## Pdcd5 (Programmed cell death protein 5), Rattus norvegicus

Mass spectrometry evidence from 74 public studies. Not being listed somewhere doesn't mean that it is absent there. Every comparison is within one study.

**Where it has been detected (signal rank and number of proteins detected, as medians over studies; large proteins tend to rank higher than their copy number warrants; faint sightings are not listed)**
  spermatocytes | #440 of 4300 (1 study)
  spermatids | #440 of 4200 (1 study)
  cerebellar white matter | #530 of 4900 (1 study)
  kidney tubules | #630 of 5900 (1 study)
  PC12 cells | #510 of 3700 (2 studies, 320 to 700)
  cardiomyocytes | #490 of 3500 (2 studies, 470 to 520)
  cerebellum molecular layer | #670 of 5100 (1 study)
  testis | #680 of 4400 (2 studies, 480 to 880)
  cardiac fibroblasts | #570 of 2800 (1 study)
  ependymal cells | #370 of 1100 (1 study)
  right atrium | #960 of 5700 (1 study)
  left atrium | #970 of 5600 (1 study)
  Sertoli cells | #890 of 4400 (1 study)
  INS-1E cells | #1100 of 6300 (2 studies, 870 to 1400)
  lung | #1200 of 7600 (2 studies, 1000 to 1500)
  RCS cells | #850 of 3400 (1 study)
  astrocytes | #920 of 3700 (1 study)
  medial prefrontal cortex | #1100 of 4500 (1 study)
  right ventricle | #1200 of 5300 (1 study)
  left ventricle | #1300 of 5400 (1 study)
  trigeminal ganglion | #1200 of 4800 (1 study)
  heart | #1200 of 4300 (8 studies, middle half 950 to 1400)
  heart primordium | #1500 of 7200 (1 study)
  skeletal muscle | #1000 of 3400 (1 study)
  brain | #1100 of 3300 (5 studies, 1000 to 1800)
  primitive heart tube | #1600 of 7100 (1 study)
  frontal cortex | #1500 of 5800 (2 studies, 1300 to 1600)
  spinal cord | #1600 of 6700 (2 studies, 1300 to 1800)
  heart left ventricle | #1100 of 3300 (4 studies, 960 to 1800)
  hippocampus | #1300 of 4200 (10 studies, middle half 1100 to 1800)
  cerebrospinal fluid | #640 of 990 (1 study)
  plantaris muscle | #700 of 1100 (1 study)
  cortical neurons | #1200 of 3300 (2 studies)
  neurointermediate lobe of pituitary | #1800 of 7400 (2 studies, 1300 to 2400)
  INS-1 cells | #1600 of 5000 (1 study)
  visual cortex | #1000 of 1900 (1 study)
  kidney | #2000 of 7300 (3 studies, 1900 to 2500)
  cultured neuronal cells | #1900 of 6300 (1 study)
  atrial cardiomyocytes | #1600 of 4400 (1 study)
  bone marrow mesenchymal stromal cells | #2200 of 7300 (1 study)
  cerebral cortex | #1600 of 3900 (1 study)
  neocortex | #1500 of 3300 (1 study)
  liver | #1600 of 3900 (6 studies, 1400 to 1800)
  thymus | #1700 of 3800 (1 study)
  nucleus accumbens | #2200 of 5900 (2 studies, 1900 to 2600)
  primary hepatocytes | #1400 of 2200 (1 study)
  ovary | #1600 of 2400 (1 study)
  submandibular gland | #2200 of 4700 (1 study)
  prostate | #2300 of 3900 (1 study)
  medial amygdala | #2600 of 4500 (1 study)
  glomerulus | #3500 of 6200 (1 study)

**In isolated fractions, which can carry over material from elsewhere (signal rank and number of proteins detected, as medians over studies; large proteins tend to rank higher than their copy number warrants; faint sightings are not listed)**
  INS-1E cells, cytoplasm | #460 of 6800 (1 study)
  frontal cortex, synaptosomes | #1500 of 6700 (1 study)

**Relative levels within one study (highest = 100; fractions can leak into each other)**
  testis 100, skeletal muscle 36, lung 25, kidney 18
  fractions of INS-1E cells: cytoplasm 100, whole 26, nucleus 1, membranes 1

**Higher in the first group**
  membrane-enriched fraction of rat L6 myoblast cell line differentiated into myotubes; 7-day myotubes vs undifferentiated myoblasts: 1.6-fold (n=3)

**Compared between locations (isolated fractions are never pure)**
  femoral bone tissue of rats; defect callus with scaffold vs contralateral bone, diabetic rats, 21 days: 1.9-fold higher (n=4)
  Rattus norvegicus INS-1E cells; cytoplasm vs total lysate: 3-fold higher (n=3)
  Rattus norvegicus INS-1E cells; membrane fraction vs total lysate: 30-fold lower (n=3)
  Rattus norvegicus INS-1E cells; nucleus vs total lysate: 22-fold lower (n=3)
  Rattus norvegicus; leg muscle vs kidney: 2.2-fold higher (n=4)
  Rattus norvegicus; testis vs kidney: 5.6-fold higher (n=4)
  Rattus norvegicus; testis vs liver: 2.8-fold higher (n=3)